**Mus musculus Cryzl1, Quinone oxidoreductase-like protein 1**

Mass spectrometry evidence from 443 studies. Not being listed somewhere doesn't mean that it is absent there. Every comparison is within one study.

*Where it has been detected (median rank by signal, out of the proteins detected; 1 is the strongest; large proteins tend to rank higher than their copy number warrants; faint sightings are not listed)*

cardiac outflow tract	no. 1100 of 6200 (1 study)
lens fiber cells	no. 890 of 2300 (1 study)
cortical cultures	no. 1300 of 4200 (1 study)
Neuro-2a cells	no. 1700 of 7200 (2 studies, 920 to 2500)
cortical cultures (Mus musculus with Human alphaherpesvirus 1)	no. 1300 of 4100 (1 study)
peritoneal macrophages	no. 1800 of 6800 (1 study)
pluripotent stem cells	no. 1800 of 7000 (1 study)
LM3 cells	no. 1700 of 5800 (1 study)
sciatic nerve	no. 1700 of 5500 (6 studies, 1500 to 2000)
B16-F10 cells	no. 2000 of 7400 (1 study)
midbrain	no. 1700 of 5100 (1 study)
neuroblastoma tumor	no. 2100 of 8200 (2 studies, 2000 to 2300)
NSC-34 cells	no. 1900 of 6300 (1 study)
thalamus	no. 2200 of 8800 (1 study)
podocytes	no. 2100 of 7400 (1 study)
spinal cord macrophages	no. 2200 of 8400 (1 study)
peripheral nerve	no. 1300 of 2900 (1 study)
lung fibroblasts	no. 2000 of 7100 (1 study)
cortical neurons	no. 1800 of 5500 (7 studies, 660 to 3000)
lung adenocarcinoma cells	no. 1800 of 5500 (1 study)
forebrain	no. 2100 of 7600 (1 study)
microglia	no. 1900 of 5600 (10 studies, middle half 1600 to 2000)
BV-2 cells	no. 2000 of 6200 (3 studies, 1900 to 3400)
RAW264.7 cells	no. 1800 of 5100 (4 studies, 1100 to 3200)
lung neutrophils	no. 1700 of 4200 (1 study)
embryo head	no. 2300 of 7400 (1 study)
inhibitory forebrain neurons	no. 1600 of 3800 (1 study)
MH22a cells	no. 2100 of 6300 (1 study)
gonadal adipose tissue	no. 2100 of 6400 (1 study)
cerebellum	no. 2100 of 6000 (7 studies, 920 to 3900)
colon (Mus musculus with Citrobacter rodentium)	no. 1800 of 4700 (1 study)
bone marrow	no. 2300 of 7600 (2 studies, 2200 to 2500)
nucleus accumbens	no. 2000 of 5400 (1 study)
B16 cells	no. 2000 of 5600 (1 study)
liver endothelial cells	no. 1700 of 4100 (1 study)
cultured microglia	no. 2300 of 7000 (1 study)
C2C12 cells	no. 2100 of 6100 (2 studies, 2000 to 2300)
bone marrow monocytes	no. 1800 of 4100 (1 study)
cortical neurons (Mus musculus with West Nile virus)	no. 1900 of 4800 (1 study)
preosteoclasts	no. 2100 of 5600 (1 study)
CT26 cells	no. 1300 of 2100 (1 study)
iKras PDAC cells	no. 2000 of 5100 (1 study)
hematopoietic progenitor cells	no. 2300 of 6600 (1 study)
visceral adipose tissue	no. 2300 of 6300 (2 studies, 1300 to 3200)
spinal cord stem cell cultures	no. 2000 of 4900 (1 study)
bone marrow neutrophils	no. 1800 of 3800 (2 studies, 1600 to 2000)
immortalized bone marrow-derived macrophages	no. 2000 of 4800 (2 studies, 1900 to 2100)
adipose tissue	no. 2300 of 6500 (1 study)
liver sinusoidal endothelial cells	no. 2400 of 6500 (1 study)
subcutaneous adipose tissue	no. 2300 of 6200 (2 studies, 1100 to 3500)
large intestine	no. 2500 of 7300 (1 study)
forebrain excitatory neurons	no. 2000 of 4700 (1 study)
bone marrow-derived macrophages	no. 2400 of 6200 (8 studies, middle half 2300 to 2700)
small cell lung cancer cells	no. 2300 of 5700 (1 study)
hypothalamus	no. 2400 of 6300 (5 studies, 1500 to 3400)
mammary tumor cells	no. 1600 of 2700 (1 study)
kidney	no. 2300 of 5800 (18 studies, middle half 2200 to 3000)
pancreatic cancer organoids	no. 2200 of 5100 (1 study)
pancreatic cancer cells	no. 2600 of 7100 (1 study)
cancer-associated fibroblasts	no. 2300 of 5500 (1 study)
activated B cells	no. 2700 of 7800 (2 studies, 1900 to 3500)
cortical astrocytes	no. 2500 of 6500 (1 study)
posterior presomitic mesoderm	no. 2600 of 7400 (1 study)
kidney glomerulus	no. 2900 of 8800 (1 study)
Hoxb8-derived macrophages	no. 2200 of 5100 (2 studies, 1900 to 2500)
prefrontal cortex	no. 2400 of 6200 (3 studies, 1900 to 3100)
marginal zone B cells	no. 2200 of 4900 (1 study)
splenic marginal zone B cells	no. 2200 of 4900 (1 study)
primary neurons	no. 3000 of 9200 (1 study)
lung	no. 2500 of 6500 (12 studies, middle half 2100 to 3000)
brain	no. 2400 of 5800 (35 studies, middle half 1900 to 2900)
embryonic fibroblasts	no. 2500 of 6400 (16 studies, middle half 2100 to 3100)
hippocampal neurons	no. 2700 of 7300 (2 studies, 1700 to 3600)
spleen	no. 2700 of 7000 (10 studies, middle half 2200 to 3200)
cortex	no. 2100 of 4200 (3 studies, 1500 to 2200)
B cells	no. 2500 of 6000 (3 studies, 2300 to 3000)
NIH-3T3 cells	no. 2400 of 5500 (4 studies, 1000 to 4500)
pericytes	no. 2300 of 5000 (1 study)
epididymal white adipose tissue	no. 2400 of 5500 (4 studies, 1900 to 2600)
alveolar macrophages	no. 2000 of 4000 (1 study)
splenic red pulp macrophages	no. 2600 of 6400 (1 study)
anterior presomitic mesoderm	no. 2800 of 7500 (1 study)
N9 microglia	no. 2600 of 6300 (1 study)
fibroblasts	no. 2900 of 7900 (1 study)
Hepa 1-6 cells	no. 2500 of 6100 (2 studies, 1400 to 3700)
cortico-hippocampal neurons	no. 2000 of 3800 (1 study)
immortalized macrophages	no. 1900 of 3400 (2 studies, 870 to 3000)
reprogrammed hepatocytes	no. 2000 of 3800 (1 study)
jejunum	no. 2400 of 5400 (3 studies, 2300 to 2400)
peritoneal mast cells	no. 2200 of 4700 (1 study)
paw skin	no. 2700 of 6900 (2 studies, 2400 to 3000)
mini-oocytes	no. 2600 of 6000 (1 study)
AML12 cells	no. 2500 of 5800 (2 studies, 2400 to 2600)
somites	no. 2900 of 7500 (1 study)
E0771 cells	no. 2600 of 6000 (1 study)
kidney medullary cells	no. 2100 of 4200 (1 study)
pancreatic epithelial cells	no. 2400 of 5400 (1 study)
dorsal root ganglion	no. 3000 of 7900 (3 studies, 2900 to 3700)
skin fibroblasts	no. 2500 of 5400 (1 study)
blood progenitor cells	no. 3100 of 8300 (1 study)
IMG microglial cells	no. 3000 of 7700 (2 studies, 2700 to 3300)
natural killer cells	no. 2300 of 4600 (1 study)
Hoxb8-FL cells	no. 1700 of 2600 (1 study)
kidney tubules	no. 2700 of 6100 (2 studies, 2500 to 2800)
macrophages	no. 2500 of 5500 (2 studies, 1700 to 3400)
head	no. 2600 of 5800 (1 study)
lineage-negative bone marrow cells	no. 2200 of 4000 (1 study)
cultured hippocampal neurons	no. 2300 of 4400 (1 study)
neocortex	no. 2500 of 5100 (1 study)
subcutaneous white adipose tissue	no. 2700 of 6100 (3 studies, 2000 to 2900)
hippocampus	no. 2500 of 5000 (27 studies, middle half 2100 to 2700)
intestine	no. 2700 of 6000 (4 studies, 1700 to 5000)
calvarial osteoblasts	no. 2400 of 4800 (1 study)
gastruloids	no. 2500 of 5000 (1 study)
cerebral cortex	no. 2500 of 5000 (11 studies, middle half 1900 to 2900)
small intestine	no. 2700 of 6000 (2 studies, 2500 to 3000)
tenocytes	no. 2800 of 6200 (1 study)
nucleus pulposus	no. 2300 of 4300 (1 study)
neural stem cells	no. 2900 of 6500 (2 studies, 2600 to 3100)
spinal cord	no. 2600 of 5400 (2 studies, 1900 to 3300)
RAW264.7 cells (Mus musculus with Streptococcus suis)	no. 1900 of 2800 (1 study)
muscle	no. 2100 of 3500 (1 study)
glomerulus	no. 2900 of 6300 (3 studies, 2700 to 3600)
embryonic cerebral cortex	no. 2800 of 6200 (2 studies, 2700 to 3000)
lung tumor	no. 2600 of 5000 (2 studies, 2500 to 2600)
MEF cells	no. 2600 of 5100 (1 study)
thoracic aorta	no. 3300 of 7900 (1 study)
Ba/F3 cells	no. 2600 of 4900 (3 studies, 2000 to 3400)
round spermatids	no. 2900 of 6100 (2 studies, 2900 to 3000)
pancreatic islets	no. 3400 of 8400 (3 studies, 2900 to 3900)
preMegE bone marrow progenitors	no. 2400 of 4200 (1 study)
embryonic stem cells	no. 2700 of 5300 (18 studies, middle half 2100 to 3300)
preCFU-E bone marrow progenitors	no. 2500 of 4400 (1 study)
left atrium	no. 2800 of 5500 (1 study)
activated CD4+ T cells	no. 2600 of 4600 (2 studies, 2300 to 2900)
testis	no. 3200 of 7200 (5 studies, 2500 to 3400)
astrocytes	no. 3200 of 6800 (2 studies, 3000 to 3300)
ovary	no. 3200 of 6900 (2 studies, 2400 to 4000)
retina	no. 2900 of 5800 (7 studies, 1900 to 3100)
brown adipose tissue	no. 3000 of 6000 (4 studies, 1800 to 3900)
GT1-7 cells	no. 2300 of 3700 (1 study)
colon	no. 3000 of 6100 (6 studies, 1600 to 3900)
glomeruli	no. 3800 of 9700 (1 study)
spermatocytes	no. 3200 of 7000 (1 study)
cecum	no. 2500 of 4200 (1 study)
CD4+ T cells	no. 3300 of 7100 (6 studies, 2400 to 4000)
peritoneal exudate cells	no. 2700 of 4700 (1 study)
LLC cells	no. 2900 of 5500 (1 study)
mIMCD-3 cells	no. 2800 of 5100 (2 studies, 2700 to 2900)
blood myeloid cells	no. 3000 of 6000 (1 study)
Th2 cells	no. 3300 of 7200 (2 studies, 3000 to 3600)
retinal progenitor cells	no. 2700 of 4700 (1 study)
CD8+ T cells	no. 3200 of 6800 (9 studies, middle half 2600 to 3400)
right ventricle	no. 2800 of 5100 (1 study)
spleen B cells	no. 3000 of 5900 (2 studies, 2500 to 3600)
AML cells	no. 3000 of 5600 (1 study)
liver	no. 3000 of 5700 (54 studies, middle half 2500 to 3300)
Hoxb8 progenitor cells	no. 2700 of 4800 (1 study)
intestinal epithelial cells	no. 3400 of 7300 (1 study)
circle of Willis	no. 2500 of 4000 (1 study)
primary myoblasts	no. 3100 of 6000 (1 study)
stomach	no. 3500 of 7700 (3 studies, 2900 to 4800)
bone marrow inflammatory monocytes	no. 3300 of 6700 (1 study)
muscle stem cells	no. 3400 of 6900 (1 study)
striatum	no. 3100 of 5700 (7 studies, 630 to 3500)
ML-1 cells	no. 3400 of 7000 (1 study)
bEnd.3 cells	no. 3000 of 5300 (2 studies)
neural retina	no. 3300 of 6200 (2 studies, 2800 to 3700)
left ventricle	no. 3000 of 5100 (2 studies, 2800 to 3100)
corpus callosum	no. 3000 of 5100 (2 studies, 2800 to 3200)
embryo	no. 3200 of 5700 (1 study)
naive CD4+ T cells	no. 2700 of 4200 (2 studies, 2400 to 3000)
MutuDC cells	no. 3400 of 6400 (1 study)
brain endothelial cells	no. 3200 of 5500 (3 studies, 1900 to 3900)
colon epithelial cells	no. 3400 of 6200 (2 studies, 2600 to 4100)
right atrium	no. 3200 of 5500 (2 studies, 2800 to 3600)
naive CD8+ T cells	no. 2800 of 4300 (1 study)
BMA3.1A7 cells	no. 3200 of 5500 (1 study)
pelvis	no. 3400 of 6100 (1 study)
leukemia stem cells	no. 3400 of 6100 (2 studies, 2300 to 4600)
cytotoxic T cells	no. 3600 of 6700 (4 studies, 3400 to 4200)
heart	no. 3100 of 4800 (9 studies, middle half 2800 to 3800)
hepatoma cells	no. 4100 of 8600 (1 study)
T cells	no. 3700 of 6800 (2 studies, 3200 to 4200)
pancreas	no. 3900 of 7400 (2 studies, 3600 to 4200)
forearm bone	no. 3700 of 6400 (1 study)
thymus	no. 4100 of 7900 (2 studies, 4000 to 4300)
spermatogonia	no. 4000 of 7300 (1 study)
aorta	no. 3300 of 4800 (1 study)
ileum	no. 3700 of 6100 (1 study)
femur	no. 3800 of 6200 (1 study)
distal colon	no. 3700 of 6000 (1 study)
lymph node T cells	no. 4100 of 7000 (1 study)
spinal cord neural stem cells	no. 3600 of 5400 (1 study)
skeletal muscle	no. 3700 of 5600 (4 studies, 2500 to 4800)
gonadal white adipocytes	no. 4300 of 7600 (1 study)
proximal colon	no. 3900 of 5900 (1 study)
diaphragm	no. 4200 of 6100 (1 study)
hepatocytes	no. 4900 of 7700 (2 studies, 4500 to 5200)
MIN6 cells	no. 5200 of 8300 (1 study)

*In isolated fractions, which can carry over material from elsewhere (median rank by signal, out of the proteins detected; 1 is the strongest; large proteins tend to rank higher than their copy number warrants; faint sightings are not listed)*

MC38 cells, culture medium	no. 470 of 1800 (1 study)
cortical neuron neurites, neurites	no. 1100 of 4500 (1 study)
cortical neuron soma, soma	no. 1400 of 5800 (1 study)
bone marrow, cytoplasm	no. 1600 of 7300 (1 study)
bone marrow neutrophils, neutrophil extracellular traps	no. 1300 of 4600 (1 study)
hippocampus, cytosol	no. 1800 of 7800 (1 study)
cerebral cortex, cytosol	no. 1800 of 8200 (1 study)
brain microvessels, microvascular fragments	no. 2100 of 9100 (1 study)
cerebral cortex, synaptosomes	no. 2000 of 8100 (1 study)
gonadal white adipocytes, culture medium	no. 1800 of 6900 (1 study)
hippocampus, synaptosomes	no. 2000 of 8100 (1 study)
cerebral cortex, synaptoneurosomes	no. 2500 of 8600 (1 study)

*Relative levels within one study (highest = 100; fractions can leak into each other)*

subcutaneous white adipose tissue 100, brain 99, small intestine 96, gonadal adipose tissue 91, down to heart 48
sciatic nerve 100, dorsal spinal cord 80, paw skin 46, dorsal root ganglion 39
fractions of neural stem cells: cytosol 100, whole 55, nucleus 29
fractions of 4T1 cells: large extracellular vesicles 100, 2800 g pellet 80, small extracellular vesicles 43, motile vesicles 35, down to blebbisomes 32

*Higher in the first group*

Lonp1 siRNA knockdown (48 h) vs non-targeting siRNA, in immortalized mouse embryonic fibroblasts: quantified only in LONP1 KD (n=3)
serum/LIF steady state vs 2iL ground state, in mouse E14Tg2a embryonic stem cells: 2.2-fold (n=3)
120 h vs 0 h, in mouse embryonic stem cell-derived gastruloids: 1.5-fold (n=3)
medium from Atg7 knockout adipocytes vs medium from wild type adipocytes, both on high-fat diet, in medium conditioned for 24 h by gonadal white adipose tissue adipocytes from high-fat-diet-fed mice: 1.5-fold (n=4)
30% caloric restriction vs ad libitum feeding, both with vehicle, in kidney of adult male C57Bl6 mice: 1.5-fold (n=5)
Neisseria OMVs (50 µg/mL, 24 h) vs PBS, in mouse macrophages in culture: 1.6-fold (n=3)

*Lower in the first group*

anti-IgM + anti-CD40 (40 h) vs naive, in B cells purified from lymph nodes of adult C57BL/6 mice: 1.7-fold (n=3)
anti-IgM + IL-4 (40 h) vs naive, in B cells purified from lymph nodes of adult C57BL/6 mice: 1.6-fold (n=3)
diet-induced obesity (high-fat diet) vs normal chow control, in brown adipose tissue of adult male C57BL/6J mice: 2-fold (n=6)
Ant2 knockout vs wild type, in CD8 T cells from spleen of mice: quantified only in Wild type (n=5)
wild-type C. rodentium-attached cells (6 dpi) vs uninfected, in EpCAM+ colonic epithelial cells sorted from distal colon of C57BL/6 mice: 1.8-fold (n=3)
CRM12 C. rodentium-attached cells (6 dpi) vs uninfected, in EpCAM+ colonic epithelial cells sorted from distal colon of C57BL/6 mice: 1.9-fold (n=3)
CYLD-deficient vs wild-type, day 3 of reprogramming, in mouse embryonic fibroblasts and early iPSC colonies during reprogramming with Yamanaka factors: 2.2-fold (n=3)
CYLD-deficient vs wild-type, day 4 of reprogramming, in mouse embryonic fibroblasts and early iPSC colonies during reprogramming with Yamanaka factors: 2.9-fold (n=3)
24 h of epiblast-like cell induction vs untreated, in mouse embryonic stem cells (E14TG2a) differentiated towards epiblast-like cells: 1.5-fold (n=4)
48 h of epiblast-like cell induction vs untreated, in mouse embryonic stem cells (E14TG2a) differentiated towards epiblast-like cells: 2.7-fold (n=4)
epiblast-like cells (48 h differentiation) vs naive embryonic stem cells, both wild type, in epiblast-like cells differentiated for 48 h from mouse J1 embryonic stem cells vs naive mouse J1 embryonic stem cells cultured in 2i/LIF: 2.1-fold (n=3)
48 h vs 0 h, in mouse embryonic stem cell-derived gastruloids: 1.7-fold (n=3)
osmotic stress (sucrose 450 mosm/L, 24 h) vs control medium, both mock transfected, in mouse embryonic fibroblast (MEF) cells: 2-fold (n=5)
osmotic stress (sucrose 450 mosm/L, 24 h) vs control medium, both Bpgm knockdown, in mouse embryonic fibroblast (MEF) cells: 1.9-fold (n=5)
cycloheximide vs control, in mouse NIH/3T3 fibroblasts: 1.9-fold (n=4)

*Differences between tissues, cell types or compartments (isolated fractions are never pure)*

MoVes vs large EVs, in extracellular vesicles from mouse 4T1 breast cancer cells: 3.3-fold lower (n=3)
brain capillary fraction vs whole brain lysate, in Mus musculus: 1.9-fold lower (n=4)
cTECs vs mTECs, in Mus musculus: 1.4-fold lower (n=3)
dorsal spinal cord vs dorsal root ganglia, in Mus musculus: 2-fold higher (n=6)
kidney vs liver, ZT7, in Mus musculus nuclear extract: 1.9-fold higher (n=3)
pericentric heterochromatin vs whole nuclei, liver, in Mus musculus liver: quantified only in liver nuclei (n=3)
liver vs brain, in Mus musculus: 1.4-fold lower (n=2)
lung vs liver, ZT7, in Mus musculus nuclear extract: 1.7-fold higher (n=3)
nucleus vs whole cell input, in mouse neural stem cells: 1.8-fold lower (n=4)
nucleus vs cytosol, in mouse neural stem cells: 3.5-fold lower (n=4)